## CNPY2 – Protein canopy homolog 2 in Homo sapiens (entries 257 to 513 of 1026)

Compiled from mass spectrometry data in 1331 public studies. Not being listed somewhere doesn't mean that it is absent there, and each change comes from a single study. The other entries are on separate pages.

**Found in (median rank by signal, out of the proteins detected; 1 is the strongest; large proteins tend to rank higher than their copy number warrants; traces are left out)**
LS174T cells: no. 940 of 4700 (2 studies, 700 to 1200)
HEL cells: no. 1000 of 5500 (1 study)
pancreatic tumor epithelium: no. 770 of 3200 (1 study)
patient-derived tumoroids: no. 1100 of 6600 (1 study)
brain microvascular endothelial cells: no. 960 of 4900 (5 studies, 720 to 1000)
CD8+ T cells: no. 700 of 2600 (3 studies, 590 to 1500)
Caki-1 cells: no. 800 of 3400 (1 study)
HFF-1 cells: no. 940 of 4700 (4 studies, 560 to 1200)
bone marrow mesenchymal stem cells: no. 740 of 2900 (2 studies, 340 to 1100)
subcutaneous adipose tissue: no. 830 of 3600 (2 studies, 610 to 1100)
Calu-3 cells (Homo sapiens with Severe acute respiratory syndrome coronavirus 2): no. 1200 of 7400 (4 studies, 640 to 2700)
AsPC-1 cells: no. 870 of 4000 (3 studies, 730 to 3100)
PC-3 cells: no. 1100 of 6400 (9 studies, middle half 890 to 1700)
MCF7 cells: no. 900 of 4200 (31 studies, middle half 610 to 1100)
paraganglioma: no. 810 of 3500 (1 study)
embryonic stem cells: no. 1200 of 7100 (6 studies, 430 to 3300)
RMG-1 cells: no. 700 of 2500 (1 study)
amnion: no. 640 of 2100 (1 study)
NB4 cells: no. 970 of 4900 (2 studies, 640 to 1300)
DU145 cells: no. 1100 of 6200 (2 studies, 900 to 1300)
SD-1 cells: no. 1100 of 5700 (1 study)
A549 cells: no. 1100 of 6200 (28 studies, middle half 920 to 1600)
OSU-CLL cells: no. 410 of 840 (1 study)
SW480 cells: no. 1200 of 6700 (8 studies, middle half 850 to 1900)
intestine: no. 680 of 2400 (2 studies, 630 to 740)
iPSC-derived macrophages: no. 950 of 4500 (4 studies, 570 to 1200)
U251 cells: no. 1000 of 5400 (3 studies, 710 to 1400)
U-87 MG cells: no. 1000 of 5200 (4 studies, 400 to 1100)
thyroid gland: no. 900 of 4000 (3 studies, 470 to 1900)
Huh7 xenograft tumor (Homo sapiens with Mus musculus): no. 940 of 4400 (1 study)
pancreas: no. 850 of 3600 (6 studies, 580 to 1900)
Hs 766T cells: no. 700 of 2400 (2 studies, 610 to 790)
gastric cancer cell lines: no. 1200 of 7500 (1 study)
hESC-derived organoids: no. 1200 of 7200 (1 study)
OMM2.5 cells: no. 830 of 3400 (1 study)
JSQ-3 cells: no. 820 of 3300 (1 study)
HEK293T cells (Homo sapiens with Human immunodeficiency virus 1): no. 410 of 800 (1 study)
induced neurons: no. 1100 of 5900 (5 studies, 1100 to 2800)
A549 cells (Homo sapiens with Human adenovirus C serotype 5): no. 1100 of 5600 (1 study)
293T cells: no. 1100 of 5400 (2 studies, 550 to 1600)
A1847 cells: no. 960 of 4400 (1 study)
skeletal muscle myotubes: no. 850 of 3400 (2 studies, 440 to 1300)
pancreatic duct-like organoids: no. 1000 of 5000 (2 studies, 580 to 1500)
gingival fibroblasts (Homo sapiens with Human alphaherpesvirus 1): no. 1100 of 5200 (1 study)
SNU-423 cells: no. 1200 of 6600 (1 study)
SNU-475 cells: no. 470 of 1000 (1 study)
CD4+ T cells: no. 1300 of 7700 (3 studies, 950 to 1400)
KARPAS-45 cells: no. 850 of 3400 (1 study)
DLD-1 cells: no. 910 of 3800 (7 studies, 720 to 1700)
iPSC-derived cardiomyocytes: no. 1100 of 6000 (5 studies, 450 to 1600)
RPE1 cells: no. 920 of 3800 (4 studies, 830 to 1700)
aortic endothelial cells: no. 1200 of 6100 (2 studies, 790 to 1600)
liver: no. 1000 of 4700 (21 studies, middle half 790 to 1400)
head and neck squamous cell carcinoma tumor: no. 1400 of 9200 (1 study)
meningioma: no. 600 of 1600 (2 studies, 580 to 630)
CD34+ hematopoietic stem/progenitor cells: no. 1300 of 7000 (1 study)
SK-N-BE(2) cells (Homo sapiens with Human alphaherpesvirus 3): no. 1100 of 5600 (1 study)
iPSC-derived skeletal muscle cells: no. 520 of 1200 (1 study)
pancreatic neuroendocrine neoplasm: no. 1300 of 7000 (1 study)
lung tumor: no. 1000 of 4700 (5 studies, 880 to 3700)
LOUCY cells: no. 920 of 3600 (1 study)
melanoma: no. 1300 of 7300 (3 studies, 370 to 3300)
neurons: no. 1200 of 5800 (1 study)
H226 cells: no. 850 of 3100 (1 study)
WaGa cells (Homo sapiens with Merkel cell polyomavirus): no. 990 of 4200 (1 study)
melanoma tumor: no. 800 of 2700 (1 study)
OCI-AML5 cells: no. 1200 of 5900 (1 study)
H441 cells: no. 1300 of 7600 (3 studies, 510 to 1500)
MO3.13 cells: no. 680 of 2000 (3 studies, 480 to 1700)
myotubes: no. 740 of 2300 (2 studies, 320 to 1200)
KGN cells: no. 980 of 4100 (3 studies, 880 to 1500)
SH-SY5Y cells: no. 1300 of 7100 (14 studies, middle half 840 to 1800)
RCC4 cells: no. 1200 of 6300 (1 study)
HFF-1 cells (Homo sapiens with Monkeypox virus): no. 850 of 3000 (1 study)
ECRF24 cells: no. 890 of 3300 (1 study)
meibomian gland carcinoma cells: no. 950 of 3800 (1 study)
HEL92.1.7 cells: no. 1200 of 5800 (1 study)
skin fibroblasts: no. 1000 of 4100 (8 studies, middle half 880 to 1200)
MFM223 and MDA-MB-231 cells: no. 1300 of 6900 (1 study)
CA1 region of hippocampus: no. 1100 of 5300 (1 study)
lymph node: no. 700 of 2000 (1 study)
double-positive cells: no. 1200 of 5800 (1 study)
Capan-2 cells: no. 770 of 2400 (3 studies, 760 to 910)
H4 cells: no. 1100 of 5100 (1 study)
glioma stem cells: no. 1300 of 7000 (3 studies, 720 to 1400)
transplanted colon organoids: no. 1100 of 4700 (1 study)
SK-N-SH cells (Homo sapiens with Severe acute respiratory syndrome coronavirus 2): no. 1100 of 4600 (1 study)
intracellular in epithelial cells (Pseudomonas aeruginosa with Homo sapiens): no. 1000 of 4200 (1 study)
THP-1 cells (Homo sapiens with Semliki Forest virus): no. 1100 of 4900 (1 study)
BLM cells: no. 1400 of 7700 (1 study)
BJ-5ta cells: no. 1300 of 6400 (1 study)
medulloblastoma tumor: no. 1400 of 8300 (1 study)
iPSC-derived retinal pigment epithelium: no. 1400 of 7600 (1 study)
K562 cells: no. 1200 of 5900 (22 studies, middle half 790 to 1800)
HT-1080 cells: no. 1300 of 6600 (2 studies, 1100 to 1500)
ERα-CALUX cells: no. 1100 of 4700 (1 study)
WM-266-4 cells: no. 800 of 2500 (1 study)
SUIT-2.028 cells: no. 670 of 1700 (1 study)
CFPAC-1 cells: no. 750 of 2200 (2 studies, 720 to 780)
decidua: no. 700 of 1900 (1 study)
SK-OV-3 cells: no. 940 of 3400 (6 studies, 360 to 1200)
macrophages: no. 970 of 3600 (2 studies, 890 to 1100)
OCI-AML3 cells: no. 1100 of 4300 (3 studies, 820 to 1200)
breast cell lines: no. 780 of 2300 (1 study)
peripheral blood leukemia cells: no. 1200 of 5600 (3 studies, 1000 to 1300)
adipocytes: no. 900 of 3000 (1 study)
pericytes: no. 1300 of 6500 (1 study)
astrocytes: no. 1000 of 4000 (3 studies, 710 to 1100)
adipose-derived stem cells: no. 900 of 3100 (1 study)
A549 cells (Homo sapiens with Severe acute respiratory syndrome coronavirus 2): no. 1100 of 4500 (3 studies, 740 to 1200)
endothelial cells: no. 840 of 2700 (2 studies, 480 to 1200)
epidermis of skin equivalent: no. 990 of 3700 (1 study)
Panc-1 cells: no. 1200 of 5600 (8 studies, middle half 1000 to 1500)
AML cells: no. 1300 of 5800 (4 studies, 490 to 1800)
HCCLM3 cells: no. 1300 of 5800 (1 study)
kidney tubular epithelial cells: no. 1600 of 9200 (1 study)
CD34+ bone marrow cells: no. 1100 of 4100 (1 study)
CHLA-266 cells: no. 860 of 2700 (1 study)
hCMEC/D3 cells: no. 1200 of 5500 (2 studies, 1100 to 1400)
hepatocytes: no. 980 of 3500 (7 studies, 810 to 1300)
WM239A cells: no. 1400 of 7200 (1 study)
enteroids: no. 1300 of 6300 (1 study)
neuroblastoma cells: no. 860 of 2700 (2 studies, 190 to 1500)
UT-7 cells: no. 1300 of 5900 (1 study)
CCRF-CEM cells: no. 1000 of 3600 (1 study)
UMRC-2 cells: no. 820 of 2400 (1 study)
cartilage chondrocytes: no. 930 of 3100 (1 study)
MOLT-4 cells: no. 1300 of 5600 (2 studies, 1200 to 1300)
PEER cells: no. 980 of 3400 (1 study)
SGBS preadipocytes: no. 860 of 2600 (1 study)
HPAC cells: no. 830 of 2400 (3 studies, 790 to 1600)
neural stem cell spheroids: no. 870 of 2600 (1 study)
LGG275 astrocytoma cells: no. 1200 of 5300 (1 study)
OV81.2 cells: no. 1400 of 7200 (1 study)
Jurkat cells: no. 1300 of 5900 (18 studies, middle half 1000 to 1700)
iPSC-derived neural cells: no. 1600 of 8300 (1 study)
prostate cancer organoids: no. 1400 of 7100 (1 study)
colorectal adenoma: no. 1400 of 6300 (2 studies, 900 to 1800)
SK-MEL-239 cells: no. 1200 of 4700 (1 study)
iPSC-derived cardiomyocyte differentiation culture: no. 1100 of 4400 (1 study)
bile duct: no. 900 of 2800 (2 studies, 590 to 1200)
RPTEC/TERT1 cells: no. 990 of 3300 (2 studies, 920 to 1100)
SU-DIPGXIII cells: no. 880 of 2600 (1 study)
AGS cells: no. 1200 of 5300 (3 studies, 1100 to 1800)
PeTa cells: no. 1000 of 3700 (1 study)
circulating osteoprogenitor cells: no. 920 of 2900 (1 study)
786-O cells: no. 800 of 2200 (1 study)
intestinal epithelial cell monolayers: no. 1300 of 5500 (1 study)
embryoid bodies: no. 1500 of 7200 (1 study)
MIA PaCa-2 cells: no. 1200 of 5200 (12 studies, middle half 1000 to 1400)
T-ALL cells: no. 1200 of 4800 (2 studies)
LPS141 cells: no. 1400 of 6600 (1 study)
iPS cells: no. 1100 of 3800 (4 studies, 560 to 1700)
glioblastoma stem cells: no. 940 of 2900 (2 studies, 740 to 1100)
oral squamous cell carcinoma tissue: no. 720 of 1700 (1 study)
duodenum: no. 640 of 1300 (2 studies, 370 to 900)
bronchial epithelial cells (Homo sapiens with Severe acute respiratory syndrome coronavirus 2): no. 1300 of 5400 (1 study)
LX-2 cells: no. 1500 of 7300 (2 studies, 1400 to 1600)
breast tumor: no. 1000 of 3200 (7 studies, 580 to 1400)
EGI-1 cells: no. 1300 of 5800 (1 study)
ALL-SIL cells: no. 1000 of 3300 (1 study)
parietal cortex: no. 1100 of 3700 (1 study)
iPSC-derived dopaminergic neurons: no. 1600 of 8800 (1 study)
iPSC-derived neurons: no. 1400 of 6800 (6 studies, 650 to 2700)
T cells: no. 1000 of 3300 (6 studies, 580 to 1800)
HCT116 cells: no. 1200 of 4900 (33 studies, middle half 880 to 1500)
VCaP cells: no. 1400 of 6300 (2 studies, 1300 to 1500)
MOLT-16 cells: no. 1000 of 3400 (1 study)
myospheres: no. 880 of 2500 (1 study)
PL45 cells: no. 890 of 2500 (1 study)
brain: no. 1200 of 4700 (5 studies, 1100 to 2200)
coronary artery: no. 540 of 880 (1 study)
thyroid: no. 790 of 1900 (3 studies, 600 to 1000)
MRC-5 cells: no. 1100 of 3600 (2 studies, 730 to 1400)
293T cells (Homo sapiens with Severe acute respiratory syndrome coronavirus 2): no. 1600 of 7600 (1 study)
keratinocytes: no. 1200 of 4200 (5 studies, 670 to 1900)
entorhinal cortex: no. 1300 of 4800 (1 study)
pelvis: no. 1300 of 5400 (1 study)
differentiated neural progenitor cells: no. 1400 of 5900 (1 study)
amniotic fluid cells: no. 770 of 1800 (3 studies, 530 to 820)
memory T cells: no. 1400 of 5500 (1 study)
MKN45 cells: no. 900 of 2400 (1 study)
ReN-derived astrocytes: no. 880 of 2300 (1 study)
colon: no. 1200 of 4400 (5 studies, 820 to 2100)
menstrual blood-derived mesenchymal stem cells: no. 660 of 1300 (1 study)
U1 cells (Homo sapiens with Human immunodeficiency virus 1): no. 1500 of 6400 (1 study)
cultured cancer cells: no. 1700 of 8300 (1 study)
A-498 cells: no. 1300 of 5300 (2 studies, 910 to 1800)
Tig120 fibroblasts: no. 1100 of 3500 (1 study)
HaCaT cells: no. 1000 of 3200 (8 studies, middle half 870 to 1300)
cardiac organoids: no. 1300 of 5200 (2 studies, 1000 to 1600)
ES-2 cells: no. 1300 of 4800 (1 study)
hepatocyte spheroids: no. 1000 of 3200 (3 studies, 980 to 1400)
HAP1 cells: no. 1600 of 7100 (11 studies, middle half 1100 to 2200)
KM12C cells: no. 1500 of 6800 (1 study)
pancreatic cancer cell lines: no. 1100 of 3500 (1 study)
JeKo-1 cells: no. 1400 of 5500 (1 study)
SW480 and SW620 cells: no. 1100 of 3700 (1 study)
bronchial epithelial cells (Homo sapiens with Severe acute respiratory syndrome-related coronavirus): no. 1400 of 5400 (1 study)
iPSC-derived cortical neurons: no. 1400 of 5500 (2 studies, 920 to 1900)
occipital cortex: no. 1200 of 3800 (1 study)
pluripotent stem cell-derived neurons: no. 1200 of 4100 (1 study)
dermal interstitial fluid: no. 680 of 1300 (1 study)
iris: no. 1000 of 2800 (1 study)
SK-BR-3 cells: no. 1400 of 5600 (3 studies, 160 to 2500)
cultured adipocytes: no. 1500 of 6000 (1 study)
PL-21 cells: no. 1500 of 5700 (1 study)
Patu-T cells: no. 1000 of 2800 (1 study)
peripheral blood AML blasts: no. 1400 of 5500 (1 study)
HPB-ALL cells: no. 1100 of 3200 (1 study)
MRC-5 cells (Homo sapiens with Simian adenovirus Y25 with Severe acute respiratory syndrome coronavirus 2): no. 1500 of 5900 (1 study)
iPSC-derived neural stem cells (Homo sapiens with Dengue virus): no. 740 of 1500 (1 study)
vertebra: no. 1500 of 5700 (1 study)
H1688 cells: no. 900 of 2200 (1 study)
Ishikawa cells: no. 1400 of 5400 (2 studies, 430 to 2400)
iPSC-derived neural stem cells: no. 750 of 1500 (1 study)
visceral adipose tissue: no. 870 of 2000 (2 studies, 500 to 1200)
bone marrow leukemic blasts: no. 900 of 2200 (1 study)
esophagus: no. 1300 of 4600 (4 studies, 1000 to 1500)
skin mast cells: no. 1000 of 2900 (1 study)
seminal vesicle: no. 830 of 1800 (1 study)
cortical organoids: no. 1400 of 4900 (4 studies, 1000 to 2200)
B cells: no. 1000 of 2900 (3 studies, 370 to 4000)
HSB-2 cells: no. 1100 of 3300 (1 study)
adipose tissue mast cells: no. 1100 of 3000 (1 study)
GAMG cells: no. 1600 of 7000 (2 studies, 1400 to 1800)
trophectoderm stem cells: no. 1100 of 3000 (1 study)
colorectal tumor: no. 1200 of 4000 (5 studies, 910 to 1900)
MelJuSo cells: no. 1400 of 5000 (2 studies, 790 to 2000)
SET-2 cells: no. 1500 of 5900 (1 study)
dermal lymphatic endothelial cells: no. 1300 of 4600 (1 study)
UM-UC-3 cells: no. 1300 of 4100 (2 studies, 1200 to 1400)
MUTZ-3 cells: no. 1300 of 4200 (1 study)
cerebral organoids: no. 1500 of 6100 (7 studies, 310 to 2400)
B-ALL cells: no. 850 of 1800 (1 study)
RC-K8 cells: no. 1800 of 7800 (1 study)
tumor: no. 1600 of 6200 (1 study)
fibroblasts: no. 1500 of 5700 (6 studies, 440 to 4400)
UPMD2 cells: no. 1100 of 3200 (1 study)
HPDE cells: no. 1000 of 2500 (1 study)
skin dermal-epidermal junction: no. 610 of 920 (1 study)
distal colon: no. 790 of 1600 (1 study)
pancreatic tumor stroma: no. 880 of 1900 (1 study)
low-grade serous ovarian carcinoma cell lines: no. 1500 of 5500 (1 study)
prostate: no. 1000 of 2500 (3 studies, 340 to 1700)
iPSC-derived neural stem cells (Homo sapiens with Zika virus): no. 780 of 1500 (1 study)
Caco-2 cells (Homo sapiens with Severe acute respiratory syndrome coronavirus 2): no. 1400 of 5100 (4 studies, 690 to 2300)
metastatic tumor: no. 920 of 2100 (1 study)
thymus: no. 1100 of 3100 (1 study)
NCI-H1975 cells: no. 1500 of 5500 (2 studies, 1200 to 1800)
myoblasts (Homo sapiens with Zika virus): no. 1200 of 3300 (1 study)
retinal pigment epithelium: no. 1700 of 7100 (1 study)
MEL202 R625G-DEG cells: no. 1800 of 7900 (1 study)
monocytes: no. 1100 of 2800 (3 studies, 820 to 1600)
pancreatic stellate cells: no. 1000 of 2600 (2 studies, 340 to 1800)
NCH82 cells: no. 1000 of 2600 (1 study)
brown adipocytes: no. 1100 of 3100 (1 study)